Mycolicibacterium smegmatis MSMEG_3080 (Putative gluconeogenesis factor) [A0QWV8]

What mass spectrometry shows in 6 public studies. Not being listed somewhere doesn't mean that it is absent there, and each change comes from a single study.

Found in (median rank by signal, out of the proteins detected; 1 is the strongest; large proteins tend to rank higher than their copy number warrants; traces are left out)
  cultured cells  rank 620 of 3200 (6 studies, 290 to 1100)

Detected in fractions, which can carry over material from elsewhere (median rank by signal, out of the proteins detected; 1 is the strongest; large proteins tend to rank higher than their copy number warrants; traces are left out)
  cultured cells, ribosomes  rank 320 of 3100 (1 study)

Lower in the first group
  cell lysates of Mycolicibacterium smegmatis mc2155 cultured in Sauton's medium without zinc supplementation | ΔaltRP deletion vs ΔaltRP complemented with the altRP operon, zinc-limited | 1.6x (n=5)